Title: Canis lupus IWS1, SUPT6H interacting protein (IWS1)

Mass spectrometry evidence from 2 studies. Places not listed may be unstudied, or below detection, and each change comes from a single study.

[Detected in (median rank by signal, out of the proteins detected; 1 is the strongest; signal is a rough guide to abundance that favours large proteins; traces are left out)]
- endothelial colony-forming cells [no. 2300 of 7200 (1 study)]

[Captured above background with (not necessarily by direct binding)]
- anti-GFP pull-downs from MDCK-C7 cells expressing tagged human claudins or GFP | claudin 18.1 pull-down vs GFP alone | 2.5× (n=4)
- anti-GFP pull-downs from MDCK-C7 cells expressing tagged human claudins or GFP | claudin 5 pull-down vs GFP alone | 2.3× (n=4)